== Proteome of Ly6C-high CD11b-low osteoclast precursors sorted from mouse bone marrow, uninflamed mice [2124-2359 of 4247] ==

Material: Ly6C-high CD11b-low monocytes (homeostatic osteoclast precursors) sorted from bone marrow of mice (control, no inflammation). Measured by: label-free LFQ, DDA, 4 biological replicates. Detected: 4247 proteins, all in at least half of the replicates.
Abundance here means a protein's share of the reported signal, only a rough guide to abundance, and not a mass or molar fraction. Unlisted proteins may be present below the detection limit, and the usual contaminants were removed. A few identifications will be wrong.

rank,gene,protein,share (ppm),detected_in
2124,Ubxn4,UBX domain-containing protein 4,34,4/4
2125,Arhgef10l,Rho guanine nucleotide exchange factor 10-like protein,34,4/4
2126,Clip1,CAP-Gly domain-containing linker protein 1,34,4/4
2127,Ppp1cc,Serine/threonine-protein phosphatase PP1-gamma catalytic subunit,34,4/4
2128,Mfsd1,Lysosomal dipeptide transporter MFSD1,34,3/4
2129,Phf6,PHD finger protein 6,34,4/4
2130,Npepl1,Probable aminopeptidase NPEPL1,34,4/4
2131,Rad50,DNA repair protein RAD50,34,4/4
2132,Snap29,Synaptosomal-associated protein 29,33,4/4
2133,Nploc4,Nuclear protein localization protein 4 homolog,33,4/4
2134,Tmem30a,Cell cycle control protein 50A,33,4/4
2135,Cmas,N-acylneuraminate cytidylyltransferase,33,4/4
2136,Pitpnb,Phosphatidylinositol transfer protein beta isoform,33,4/4
2137,Aaas,Aladin,33,4/4
2138,Btf3l4,Transcription factor BTF3 homolog 4,33,4/4
2139,Sp1,Transcription factor Sp1,33,4/4
2140,Degs1,Sphingolipid delta(4)-desaturase DES1,33,4/4
2141,Appl1,DCC-interacting protein 13-alpha,33,4/4
2142,Rps6ka5,Ribosomal protein S6 kinase alpha-5,33,4/4
2143,Comt,Catechol O-methyltransferase,33,4/4
2144,Bin3,Bridging integrator 3,33,4/4
2145,Ptpn7,Tyrosine-protein phosphatase non-receptor type 7,33,4/4
2146,Pelp1,"Proline-, glutamic acid- and leucine-rich protein 1",33,4/4
2147,Mfsd10,Major facilitator superfamily domain-containing protein 10,33,4/4
2148,Acy1,Aminoacylase-1,33,4/4
2149,Preb,Guanine nucleotide-exchange factor SEC12,33,4/4
2150,Eny2,Transcription and mRNA export factor ENY2,33,4/4
2151,Sra1,Steroid receptor RNA activator 1,33,4/4
2152,Abr,Active breakpoint cluster region-related protein,33,4/4
2153,Eef1e1,Eukaryotic translation elongation factor 1 epsilon-1,33,4/4
2154,Arih1,E3 ubiquitin-protein ligase ARIH1,33,4/4
2155,Luc7l,Putative RNA-binding protein Luc7-like 1,33,4/4
2156,Usp25,Ubiquitin carboxyl-terminal hydrolase 25,33,4/4
2157,Synj1,Synaptojanin-1,33,4/4
2158,Rexo4,RNA exonuclease 4,33,4/4
2159,Ctbp2,C-terminal-binding protein 2,33,4/4
2160,Plbd1,Phospholipase B-like 1,33,4/4
2161,Nfam1,NFAT activation molecule 1,33,4/4
2162,Igsf6,Immunoglobulin superfamily member 6,32,4/4
2163,Edc3,Enhancer of mRNA-decapping protein 3,32,4/4
2164,Yif1b,Protein YIF1B,32,4/4
2165,Smad2,Mothers against decapentaplegic homolog 2,32,4/4
2166,Sec11c,Signal peptidase complex catalytic subunit SEC11C,32,4/4
2167,Ehbp1l1,EH domain-binding protein 1-like protein 1,32,4/4
2168,Ilkap,Integrin-linked kinase-associated serine/threonine phosphatase 2C,32,4/4
2169,Morf4l1,Mortality factor 4-like protein 1,32,4/4
2170,Ociad1,OCIA domain-containing protein 1,32,4/4
2171,Tfeb,Transcription factor EB,32,4/4
2172,Nosip,Nitric oxide synthase-interacting protein,32,4/4
2173,Zc3h15,Zinc finger CCCH domain-containing protein 15,32,4/4
2174,Pcca,"Propionyl-CoA carboxylase alpha chain, mitochondrial",32,4/4
2175,Tra2a,Transformer-2 protein homolog alpha,32,4/4
2176,Gdi1,Rab GDP dissociation inhibitor alpha,32,4/4
2177,Ythdc1,YTH domain-containing protein 1,32,4/4
2178,Brix1,Ribosome biogenesis protein BRX1 homolog,32,4/4
2179,Fxyd5,FXYD domain-containing ion transport regulator 5,32,4/4
2180,Gbf1,Golgi-specific brefeldin A-resistance guanine nucleotide exchange factor 1,32,4/4
2181,Crnkl1,Crooked neck-like protein 1,32,4/4
2182,Camkk2,Calcium/calmodulin-dependent protein kinase kinase 2,32,4/4
2183,Gnl3,Guanine nucleotide-binding protein-like 3,32,4/4
2184,Nt5c2,Cytosolic purine 5'-nucleotidase,32,4/4
2185,Ankle2,Ankyrin repeat and LEM domain-containing protein 2,32,4/4
2186,Mdp1,Magnesium-dependent phosphatase 1,32,4/4
2187,Rpf2,Ribosome production factor 2 homolog,32,4/4
2188,Sirt7,NAD-dependent protein deacetylase sirtuin-7,32,4/4
2189,Tm9sf4,Transmembrane 9 superfamily member 4,32,4/4
2190,Memo1,Protein MEMO1,31,4/4
2191,Polr2c,DNA-directed RNA polymerase II subunit RPB3,31,4/4
2192,Commd2,COMM domain-containing protein 2,31,4/4
2193,Bcl2l13,Bcl-2-like protein 13,31,4/4
2194,Nrbp1,Nuclear receptor-binding protein,31,4/4
2195,Decr1,"2,4-dienoyl-CoA reductase [(3E)-enoyl-CoA-producing], mitochondrial",31,4/4
2196,Wdr18,WD repeat-containing protein 18,31,4/4
2197,Dbt,"Lipoamide acyltransferase component of branched-chain alpha-keto acid dehydrogenase complex, mitochondrial",31,4/4
2198,Dgkz,Diacylglycerol kinase zeta,31,4/4
2199,Nudcd2,NudC domain-containing protein 2,31,4/4
2200,Ehd1,EH domain-containing protein 1,31,4/4
2201,Sirpa,Tyrosine-protein phosphatase non-receptor type substrate 1,31,4/4
2202,Bzw2,eIF5-mimic protein 1,31,4/4
2203,Pola2,DNA polymerase alpha subunit B,31,4/4
2204,Camk1d,Calcium/calmodulin-dependent protein kinase type 1D,31,4/4
2205,Ndufs6,"NADH dehydrogenase [ubiquinone] iron-sulfur protein 6, mitochondrial",31,3/4
2206,Nmi,N-myc-interactor,31,4/4
2207,Stag1,Cohesin subunit SA-1,31,4/4
2208,Spg7,Mitochondrial inner membrane m-AAA protease component paraplegin,31,4/4
2209,Nubp2,Cytosolic Fe-S cluster assembly factor NUBP2,31,4/4
2210,Slc4a1ap,"Solute carrier family 4 (anion exchanger), member 1, adaptor protein",31,4/4
2211,Kctd12b,Potassium channel tetramerisation domain containing 12b,31,4/4
2212,Faf2,FAS-associated factor 2,31,4/4
2213,Ctnnd1,Catenin delta-1,31,4/4
2214,Enoph1,Enolase-phosphatase E1,31,4/4
2215,Rbpj,Recombining binding protein suppressor of hairless,31,4/4
2216,Tollip,Toll-interacting protein,31,4/4
2217,Atad1,Outer mitochondrial transmembrane helix translocase,31,4/4
2218,Eps15l1,Epidermal growth factor receptor substrate 15-like 1,31,4/4
2219,Nup54,Nuclear pore complex protein Nup54,31,4/4
2220,Thumpd1,THUMP domain-containing protein 1,31,4/4
2221,Ep400,E1A-binding protein p400,31,4/4
2222,Gsk3b,Glycogen synthase kinase-3 beta,31,4/4
2223,Chaf1a,Chromatin assembly factor 1 subunit A,31,4/4
2224,Etv6,Transcription factor ETV6,31,4/4
2225,Ndufa2,NADH dehydrogenase [ubiquinone] 1 alpha subcomplex subunit 2,31,4/4
2226,Ndufb6,NADH dehydrogenase [ubiquinone] 1 beta subcomplex subunit 6,31,4/4
2227,Thoc5,THO complex subunit 5 homolog,30,4/4
2228,Ankhd1,Ankyrin repeat and KH domain containing 1,30,4/4
2229,Stx12,Syntaxin-12,30,4/4
2230,Osbpl8,Oxysterol-binding protein-related protein 8,30,4/4
2231,Babam1,BRISC and BRCA1-A complex member 1,30,4/4
2232,FRRS1,Ferric-chelate reductase 1,30,4/4
2233,Foxk1,Forkhead box protein K1,30,4/4
2234,Lgals3bp,Galectin-3-binding protein,30,4/4
2235,Tmem33,Transmembrane protein 33,30,4/4
2236,Ppp1r10,Serine/threonine-protein phosphatase 1 regulatory subunit 10,30,4/4
2237,Ndc1,Nucleoporin NDC1,30,4/4
2238,Dhx8,ATP-dependent RNA helicase DHX8,30,4/4
2239,Emc2,ER membrane protein complex subunit 2,30,4/4
2240,Magt1,Dolichyl-diphosphooligosaccharide--protein glycosyltransferase subunit MAGT1,30,4/4
2241,Naglu,Alpha-N-acetylglucosaminidase,30,4/4
2242,Pgrmc2,Membrane-associated progesterone receptor component 2,30,4/4
2243,Ighg2c,Ig gamma-2A chain C region secreted form,30,4/4
2244,Rad23a,UV excision repair protein RAD23 homolog A,30,4/4
2245,Ndufa11,NADH dehydrogenase [ubiquinone] 1 alpha subcomplex subunit 11,30,4/4
2246,Ube3a,Ubiquitin-protein ligase E3A,30,4/4
2247,Ap3s1,AP-3 complex subunit sigma-1,30,4/4
2248,Dck,Deoxycytidine kinase,30,4/4
2249,Nfya,Nuclear transcription factor Y subunit alpha,30,4/4
2250,Cd177,CD177 antigen,30,4/4
2251,Aup1,Lipid droplet-regulating VLDL assembly factor AUP1,30,4/4
2252,Map4k4,Mitogen-activated protein kinase kinase kinase kinase 4,30,4/4
2253,Srgap2,SLIT-ROBO Rho GTPase-activating protein 2,30,4/4
2254,Acadsb,"Short/branched chain specific acyl-CoA dehydrogenase, mitochondrial",30,4/4
2255,Babam2,BRISC and BRCA1-A complex member 2,30,4/4
2256,Ddx18,ATP-dependent RNA helicase DDX18,29,4/4
2257,Nol6,Nucleolar protein 6,29,4/4
2258,Arhgef37,Rho guanine nucleotide exchange factor 37,29,4/4
2259,Gna13,Guanine nucleotide-binding protein subunit alpha-13,29,4/4
2260,9930111J21Rik1,RIKEN cDNA 9930111J21 gene 1,29,4/4
2261,Lpxn,Leupaxin,29,4/4
2262,Cars1,"Cysteine--tRNA ligase, cytoplasmic",29,4/4
2263,Osbpl11,Oxysterol-binding protein-related protein 11,29,4/4
2264,Nt5c3a,Cytosolic 5'-nucleotidase 3A,29,2/4
2265,Skic2,Superkiller complex protein 2,29,4/4
2266,Dr1,Protein Dr1,29,4/4
2267,Ttll12,Tubulin--tyrosine ligase-like protein 12,29,4/4
2268,Cnot9,CCR4-NOT transcription complex subunit 9,29,4/4
2269,Ndufb7,NADH dehydrogenase [ubiquinone] 1 beta subcomplex subunit 7,29,4/4
2270,Myef2,Myelin expression factor 2,29,4/4
2271,H2-Q4,"Histocompatibility 2, Q region locus 4",29,4/4
2272,Pdia5,Protein disulfide-isomerase A5,29,4/4
2273,Ndufs7,"NADH dehydrogenase [ubiquinone] iron-sulfur protein 7, mitochondrial",29,4/4
2274,Jak1,Tyrosine-protein kinase JAK1,29,4/4
2275,Slc39a7,Zinc transporter SLC39A7,29,4/4
2276,Pura,Transcriptional activator protein Pur-alpha,29,4/4
2277,Gtf2f1,General transcription factor IIF subunit 1,29,4/4
2278,Map3k20,Mitogen-activated protein kinase kinase kinase 20,29,4/4
2279,Timeless,Protein timeless homolog,29,4/4
2280,Gmip,GEM-interacting protein,29,4/4
2281,Setd2,Histone-lysine N-methyltransferase SETD2,29,4/4
2282,Sh3gl1,Endophilin-A2,29,4/4
2283,Kif22,Kinesin-like protein KIF22,29,4/4
2284,Dnph1,5-hydroxymethyl-dUMP N-hydrolase,29,4/4
2285,Trappc3,Trafficking protein particle complex subunit 3,29,4/4
2286,Ndufb8,"NADH dehydrogenase [ubiquinone] 1 beta subcomplex subunit 8, mitochondrial",29,4/4
2287,Arpc5l,Actin-related protein 2/3 complex subunit 5-like protein,29,4/4
2288,Pccb,"Propionyl-CoA carboxylase beta chain, mitochondrial",29,4/4
2289,Psmg2,Proteasome assembly chaperone 2,29,4/4
2290,Sfxn3,Sideroflexin-3,28,4/4
2291,Cstf3,Cleavage stimulation factor subunit 3,28,4/4
2292,Sde2,Splicing regulator SDE2,28,4/4
2293,Spcs1,Signal peptidase complex subunit 1,28,4/4
2294,Isg20l2,Interferon-stimulated 20 kDa exonuclease-like 2,28,4/4
2295,Utp18,U3 small nucleolar RNA-associated protein 18 homolog,28,4/4
2296,Stim1,Stromal interaction molecule 1,28,4/4
2297,Srp9,Signal recognition particle 9 kDa protein,28,4/4
2298,Rbm6,RNA binding motif protein 6,28,4/4
2299,Ncoa5,Nuclear receptor coactivator 5,28,4/4
2300,Mdn1,Midasin,28,4/4
2301,Tram1,Translocating chain-associated membrane protein 1,28,4/4
2302,Mrps18c,Small ribosomal subunit protein bS18m,28,4/4
2303,Ctdsp1,Carboxy-terminal domain RNA polymerase II polypeptide A small phosphatase 1,28,4/4
2304,Lrrc25,Leucine-rich repeat-containing protein 25,28,4/4
2305,Spc24,Kinetochore protein Spc24,28,4/4
2306,Osbpl9,Oxysterol-binding protein-related protein 9,28,4/4
2307,Ints4,Integrator complex subunit 4,28,4/4
2308,Larp7,La-related protein 7,28,4/4
2309,Cxxc1,CXXC-type zinc finger protein 1,28,4/4
2310,Bms1,"BMS1 homolog, ribosome assembly protein (Yeast)",28,4/4
2311,Smndc1,Survival of motor neuron-related-splicing factor 30,28,4/4
2312,Tpx2,Targeting protein for Xklp2,28,4/4
2313,Mrps30,Large ribosomal subunit protein mL65,28,4/4
2314,Gabarap/Gabarapl1,Gamma-aminobutyric acid receptor-associated protein,28,4/4
2315,Rdh11,Retinol dehydrogenase 11,28,4/4
2316,Krr1,KRR1 small subunit processome component homolog,28,4/4
2317,Polr2i,DNA-directed RNA polymerase II subunit RPB9,28,4/4
2318,Tpp1,Tripeptidyl-peptidase 1,28,4/4
2319,Cux1,Homeobox protein cut-like 1,28,4/4
2320,Cd93,Complement component C1q receptor,28,4/4
2321,Rbm28,RNA-binding protein 28,28,4/4
2322,Nif3l1,NIF3-like protein 1,28,4/4
2323,Dnttip2,Deoxynucleotidyltransferase terminal-interacting protein 2,28,4/4
2324,Cmtr1,Cap-specific mRNA (nucleoside-2'-O-)-methyltransferase 1,28,4/4
2325,Pira2,Paired-Ig-like receptor A2,28,4/4
2326,Exosc5,Exosome complex component RRP46,28,4/4
2327,Rrp9,U3 small nucleolar RNA-interacting protein 2,28,4/4
2328,Wapl,Wings apart-like protein homolog,27,4/4
2329,Ddx3y,ATP-dependent RNA helicase DDX3Y,27,4/4
2330,Sf3b4,Splicing factor 3B subunit 4,27,4/4
2331,Hspa4l,Heat shock 70 kDa protein 4L,27,4/4
2332,Klf4,Krueppel-like factor 4,27,4/4
2333,Specc1,Cytospin-B,27,4/4
2334,Cpox,"Oxygen-dependent coproporphyrinogen-III oxidase, mitochondrial",27,4/4
2335,Nfu1,"NFU1 iron-sulfur cluster scaffold homolog, mitochondrial",27,4/4
2336,Tut7,Terminal uridylyltransferase 7,27,4/4
2337,Paox,Peroxisomal N(1)-acetyl-spermine/spermidine oxidase,27,4/4
2338,Rpp30,Ribonuclease P protein subunit p30,27,4/4
2339,Usp19,Ubiquitin carboxyl-terminal hydrolase 19,27,4/4
2340,Dap3,Small ribosomal subunit protein mS29,27,4/4
2341,Pdxdc1,Pyridoxal-dependent decarboxylase domain-containing protein 1,27,4/4
2342,Tigar,"Fructose-2,6-bisphosphatase TIGAR",27,4/4
2343,Prp4k,Serine/threonine-protein kinase PRP4 homolog,27,4/4
2344,Tk1,"Thymidine kinase, cytosolic",27,4/4
2345,Shq1,Protein SHQ1 homolog,27,4/4
2346,Otud4,OTU domain-containing protein 4,27,4/4
2347,Gla,Alpha-galactosidase A,27,4/4
2348,Sec63,Translocation protein SEC63 homolog,27,4/4
2349,Wdr36,WD repeat domain 36,27,4/4
2350,Golga2,Golgin subfamily A member 2,27,4/4
2351,Inf2,Inverted formin-2,27,4/4
2352,Ampd2,AMP deaminase 2,27,4/4
2353,Rprd2,Regulation of nuclear pre-mRNA domain-containing protein 2,27,4/4
2354,Ndufa7,NADH dehydrogenase [ubiquinone] 1 alpha subcomplex subunit 7,27,4/4
2355,Sec11a,Signal peptidase complex catalytic subunit SEC11A,27,4/4
2356,Epn1,Epsin-1,27,4/4
2357,Akr7a2,Aflatoxin B1 aldehyde reductase member 2,27,4/4
2358,Dhx29,ATP-dependent RNA helicase DHX29,27,4/4
2359,Ncapd3,Condensin-2 complex subunit D3,27,4/4